## Exoproteome of cultured Lotmaria passim promastigotes

Lotmaria passim is a trypanosomatid parasite that lives in the honey bee hindgut. Promastigotes were grown in serum-free, protein-free insect medium to early stationary phase, and the conditioned medium was filtered, concentrated and analysed to catalogue the exoproteome. The exoproteome covers conventionally secreted proteins, non-conventionally released proteins such as those carried in extracellular vesicles, and proteins from the cell surface or from lysed cells.

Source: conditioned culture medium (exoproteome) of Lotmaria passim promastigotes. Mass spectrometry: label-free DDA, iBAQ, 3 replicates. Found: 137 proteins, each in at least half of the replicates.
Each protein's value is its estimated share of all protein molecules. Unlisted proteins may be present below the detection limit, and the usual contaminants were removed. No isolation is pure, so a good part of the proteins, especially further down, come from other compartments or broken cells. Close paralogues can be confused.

| Gene or accession | Name | Abundance (%) | Found in |
| --- | --- | --- | --- |
| Lp_000524300.1 | hypothetical protein, conserved | 20 | 3/3 |
| Lp_360030200.1 | Ubiquitin-2 like Rad60 SUMO-like/Ubiquitin family/Ubiquitin-like domain containing protein, putative | 11 | 3/3 |
| Lp_160011700.1 | EF-hand domain/EF-hand domain pair/EF hand, putative | 4.9 | 3/3 |
| Lp_000173800.1 | small myristoylated protein-3, putative | 3.3 | 3/3 |
| Lp_150010100.1 | tryparedoxin peroxidase | 3 | 3/3 |
| Lp_000254100.1 | surface antigen-like protein | 2.9 | 3/3 |
| Lp_000390800.1 | hypothetical protein | 2.8 | 3/3 |
| Lp_000173500.1 | NADH:flavin oxidoreductase/NADH oxidase, putative | 2.5 | 3/3 |
| Lp_040005700.1 | beta-fructofuranosidase, putative | 2.3 | 3/3 |
| Lp_000331500.1 | hypothetical protein, conserved | 2.1 | 3/3 |
| Lp_000458800.1 | AhpC/TSA family/Thioredoxin-like, putative | 1.9 | 3/3 |
| Lp_000183400.1 | tryparedoxin 1, putative | 1.8 | 3/3 |
| Lp_000372800.1 | surface antigen-like protein | 1.8 | 3/3 |
| Lp_000265100.1 | heat shock 70-related protein 1, mitochondrial precursor, putative | 1.6 | 3/3 |
| Lp_350015900.1 | ubiquitin-conjugating enzyme E2, putative | 1.5 | 3/3 |
| Lp_000328600.1 | surface antigen-like protein | 1.4 | 3/3 |
| Lp_000322000.1 | Acyl CoA binding protein, putative | 1.4 | 3/3 |
| Lp_000339200.1 | major surface protease gp63, putative | 1.4 | 3/3 |
| Lp_170007500.1 | META domain containing protein, putative | 1.3 | 3/3 |
| Lp_360012000.1 | universal minicircle sequence binding protein, putative | 1.3 | 3/3 |
| Lp_000054300.1 | small myristoylated protein-1 | 1.2 | 3/3 |
| Lp_000417900.1 | ADF/Cofilin | 1.1 | 3/3 |
| Lp_320020700.1 | nucleoside diphosphate kinase b | 1 | 3/3 |
| Lp_000031200.1 | calpain-like cysteine peptidase, Clan CA, family C2 | 0.96 | 3/3 |
| Lp_140012200.1 | enolase | 0.92 | 3/3 |
| Lp_300016600.1 | hypothetical protein | 0.91 | 3/3 |
| Lp_000460700.1 | protein disulfide isomerase | 0.91 | 3/3 |
| Lp_000064500.1 | small myristoylated protein-3, putative | 0.74 | 3/3 |
| Lp_240008900.1 | triosephosphate isomerase | 0.73 | 3/3 |
| Lp_000191400.1 | cyclophilin type peptidyl-prolyl cis-trans isomerase | 0.72 | 3/3 |
| Lp_000403200.1 | hypothetical protein, conserved | 0.65 | 3/3 |
| Lp_000428900.1 | prostaglandin f2-alpha synthase/D-arabinose dehydrogenase | 0.62 | 3/3 |
| Lp_000532500.1 | CPC cysteine peptidase, Clan CA, family C1, Cathepsin B-like | 0.62 | 3/3 |
| Lp_190009500.1 | ATG8/AUT7/APG8/PAZ2, putative | 0.6 | 3/3 |
| Lp_340015700.1 | p25-alpha, putative | 0.6 | 3/3 |
| Lp_000082300.1 | cysteine peptidase B (CPB) | 0.55 | 3/3 |
| Lp_000156600.1 | Domain of unknown function (DUF1935), putative | 0.54 | 3/3 |
| Lp_000476700.1 | beta tubulin | 0.51 | 3/3 |
| Lp_000157000.1 | Domain of unknown function (DUF1935), putative | 0.5 | 3/3 |
| Lp_000088600.1 | Alpha-keto-acid decarboxylase, putative | 0.48 | 3/3 |
| Lp_000529500.1 | eukaryotic initiation factor 5a, putative | 0.44 | 3/3 |
| Lp_360026800.1 | 14-3-3 protein 1, putative | 0.42 | 3/3 |
| Lp_000221100.1 | ecotin, putative | 0.41 | 3/3 |
| Lp_000240000.1 | elongation factor 1-alpha | 0.4 | 3/3 |
| Lp_000355900.1 | alpha tubulin | 0.39 | 3/3 |
| Lp_080010500.1 | Amidinotransferase, putative | 0.38 | 3/3 |
| Lp_000291900.1 | cyclophilin 2 | 0.38 | 3/3 |
| Lp_000078700.1 | ubiquitin-like protein | 0.37 | 3/3 |
| Lp_350014800.1 | Degradation arginine-rich protein for mis-folding, putative | 0.36 | 3/3 |
| Lp_260010300.1 | Leucine Rich Repeat, putative | 0.35 | 3/3 |
| Lp_350027400.1 | cystathione gamma lyase, putative | 0.34 | 3/3 |
| Lp_130016600.1 | ubiquitin-conjugating enzyme, putative | 0.33 | 3/3 |
| Lp_000342300.1 | Amastin surface glycoprotein, putative | 0.33 | 3/3 |
| Lp_000431600.1 | cysteine peptidase, Clan CA, family C2, putative | 0.32 | 3/3 |
| Lp_320008900.1 | profilin, putative | 0.32 | 3/3 |
| Lp_000520400.1 | thiol-dependent reductase 1 | 0.3 | 3/3 |
| Lp_000007500.1 | biotin/lipoate protein ligase-like protein | 0.29 | 3/3 |
| Lp_350023800.1 | kinetoplastid membrane protein-11 | 0.28 | 3/3 |
| Lp_000382100.1 | Metallo-beta-lactamase superfamily/Beta-lactamase superfamily domain containing protein, putative | 0.28 | 3/3 |
| Lp_000094100.1 | surface antigen-like protein | 0.27 | 3/3 |
| Lp_000486200.1 | surface antigen protein, putative | 0.26 | 3/3 |
| Lp_000387500.1 | Histidine phosphatase superfamily (branch 2), putative | 0.25 | 3/3 |
| Lp_050008600.1 | microtubule-associated protein, putative | 0.25 | 3/3 |
| Lp_000109400.1 | type II (glutathione peroxidase-like) tryparedoxin peroxidase | 0.24 | 3/3 |
| Lp_160010200.1 | transaldolase, putative | 0.24 | 3/3 |
| Lp_000237500.1 | i/6 autoantigen-like protein | 0.22 | 3/3 |
| Lp_110008600.1 | 14-3-3 protein 2, putative | 0.21 | 3/3 |
| Lp_100006400.1 | GP63, leishmanolysin | 0.21 | 3/3 |
| Lp_360049000.1 | Cytochrome b5-like Heme/Steroid binding domain containing protein, putative | 0.2 | 3/3 |
| Lp_040009100.1 | actin | 0.2 | 3/3 |
| Lp_360006300.1 | elongation factor 2 | 0.2 | 3/3 |
| Lp_000521900.1 | NADH:flavin oxidoreductase / NADH oxidase family, putative | 0.2 | 3/3 |
| Lp_000070600.1 | oxidoreductase, putative | 0.19 | 3/3 |
| Lp_000410600.1 | Alcohol dehydrogenase GroES-like domain/Zinc-binding dehydrogenase, putative | 0.19 | 3/3 |
| Lp_000320700.1 | protein disulfide isomerase 2 | 0.19 | 3/3 |
| Lp_350014900.1 | short chain dehydrogenase, putative | 0.19 | 3/3 |
| Lp_000301300.1 | heat shock protein 83-17 | 0.19 | 3/3 |
| Lp_000333200.1 | C2 domain containing protein, putative | 0.18 | 3/3 |
| Lp_290009000.1 | tryparedoxin 2, putative | 0.18 | 3/3 |
| Lp_000355200.1 | P-type H+-ATPase, putative | 0.17 | 3/3 |
| Lp_000252700.1 | heat shock 70-related protein 1, mitochondrial precursor, putative | 0.17 | 3/3 |
| Lp_000466600.1 | hypothetical protein, conserved | 0.16 | 3/3 |
| Lp_240011100.1 | translationally controlled tumor protein (TCTP), putative | 0.16 | 2/3 |
| Lp_310012100.1 | GP63-like protein, leishmanolysin-like protein | 0.16 | 3/3 |
| Lp_000040800.1 | deoxyribose-phosphate aldolase, putative | 0.16 | 3/3 |
| Lp_310011600.1 | calreticulin, putative | 0.14 | 3/3 |
| Lp_000406100.1 | Aldo/keto reductase family, putative | 0.13 | 3/3 |
| Lp_000018000.1 | hypothetical protein, conserved | 0.13 | 3/3 |
| Lp_000083100.1 | Leucine rich repeat N-terminal domain/Leucine Rich repeat/Leucine Rich Repeat/Leucine rich repeat, putative | 0.12 | 3/3 |
| Lp_000021500.1 | calmodulin, putative | 0.12 | 3/3 |
| Lp_320024000.1 | dihydrolipoamide dehydrogenase, putative | 0.12 | 3/3 |
| Lp_000531500.1 | ADP-ribosylation factor-like protein 3A, putative | 0.12 | 3/3 |
| Lp_210011400.1 | Ubiquitin-2 like Rad60 SUMO-like, putative | 0.12 | 3/3 |
| Lp_270008000.1 | ras-related protein RAB1A, putative | 0.12 | 3/3 |
| Lp_000147500.1 | hypothetical protein | 0.11 | 3/3 |
| Lp_000092300.1 | elongation factor 1-beta | 0.11 | 3/3 |
| Lp_000025900.1 | iron superoxide dismutase, putative | 0.1 | 3/3 |
| Lp_000121000.1 | serine carboxypeptidase (CBP1), putative | 0.1 | 3/3 |
| Lp_000017900.1 | hypothetical protein, conserved | 0.1 | 3/3 |
| Lp_360048800.1 | 2,3-bisphosphoglycerate-independent phosphoglycerate mutase | 0.092 | 3/3 |
| Lp_250012700.1 | Domain of unknown function (DUF1935), putative | 0.091 | 3/3 |
| Lp_360030900.1 | cysteine synthase | 0.089 | 3/3 |
| Lp_240008500.1 | malic enzyme, putative | 0.087 | 3/3 |
| Lp_190008200.1 | glycosomal malate dehydrogenase | 0.087 | 2/3 |
| Lp_000151100.1 | cysteine peptidase, Clan CA, family C2, putative | 0.081 | 3/3 |
| Lp_220008100.1 | farnesyl pyrophosphate synthase | 0.08 | 3/3 |
| Lp_000037900.1 | glycosomal phosphoenolpyruvate carboxykinase, putative | 0.077 | 3/3 |
| Lp_360034700.1 | S-adenosylhomocysteine hydrolase | 0.077 | 3/3 |
| Lp_300018800.1 | glyceraldehyde 3-phosphate dehydrogenase, glycosomal | 0.072 | 3/3 |
| Lp_000299400.1 | ADP-ribosylation factor, putative | 0.072 | 3/3 |
| Lp_000161700.1 | Enriched in surface-labeled proteome protein 18 | 0.067 | 3/3 |
| Lp_340005700.1 | glucose-6-phosphate 1-dehydrogenase, putative | 0.065 | 3/3 |
| Lp_000438900.1 | WD domain, G-beta repeat, putative | 0.054 | 3/3 |
| Lp_360005300.1 | stress-inducible protein STI1 homolog | 0.053 | 3/3 |
| Lp_000477200.1 | Unconventional myosin | 0.048 | 3/3 |
| Lp_000477000.1 | AUT2/APG4/ATG4 cysteine peptidase, putative | 0.045 | 3/3 |
| Lp_000463000.1 | aspartate--ammonia ligase, putative | 0.045 | 3/3 |
| Lp_340006500.1 | malate dehydrogenase | 0.039 | 3/3 |
| Lp_000011400.1 | alanine aminotransferase | 0.038 | 3/3 |
| Lp_000410800.1 | Penicillin amidase, putative | 0.037 | 3/3 |
| Lp_090008200.1 | elongation factor-1 gamma | 0.036 | 2/3 |
| Lp_000030700.1 | branched-chain amino acid aminotransferase, putative | 0.035 | 2/3 |
| Lp_000082100.1 | heat shock 70-related protein 1, mitochondrial precursor, putative | 0.035 | 2/3 |
| Lp_000418700.1 | tb-292 membrane associated protein-like protein | 0.028 | 3/3 |
| Lp_360010400.1 | Transitional endoplasmic reticulum ATPase, putative | 0.026 | 2/3 |
| Lp_000298100.1 | Domain of unknown function (DUF1935), putative | 0.023 | 2/3 |
| Lp_310007900.1 | cytoskeleton-associated protein CAP5.5, putative | 0.022 | 3/3 |
| Lp_130007100.1 | protein kinase A regulatory subunit | 0.022 | 2/3 |
| Lp_000419900.1 | hypothetical protein, conserved | 0.019 | 3/3 |
| Lp_330019100.1 | succinyl-coA:3-ketoacid-coenzyme A transferase, mitochondrial precursor, putative | 0.019 | 2/3 |
| Lp_000241700.1 | metallo-peptidase, Clan MA(E), Family M3 | 0.019 | 2/3 |
| Lp_270016700.1 | trypanothione synthetase, putative | 0.017 | 2/3 |
| Lp_200011800.1 | cysteine peptidase, Clan CA, family C2, putative | 0.015 | 2/3 |
| Lp_270017100.1 | heat shock protein DNAJ, putative | 0.014 | 2/3 |
| Lp_000075900.1 | ATP-binding cassette subfamily A, member 1, putative | 0.011 | 2/3 |
| Lp_030006200.1 | long-chain-fatty-acid-CoA ligase, putative | 0.011 | 2/3 |
| Lp_360019500.1 | Aminotransferase class I and II/Beta-eliminating lyase/Aminotransferase class-V, putative | 0.0088 | 2/3 |

Surface antigen-like proteins, small myristoylated proteins, the surface protease gp63, and cathepsin-like and calpain-like cysteine peptidases sit among the leading entries, as expected for material shed from the parasite surface or secreted. Antioxidant enzymes of the trypanothione system, tryparedoxin and tryparedoxin peroxidase, are also prominent. Cytosolic proteins such as enolase, tubulins and elongation factors are present as well; they may come from lysed cells or from non-conventional secretion. Values are each protein's share of the total molar (iBAQ) signal in the sample, not absolute amounts.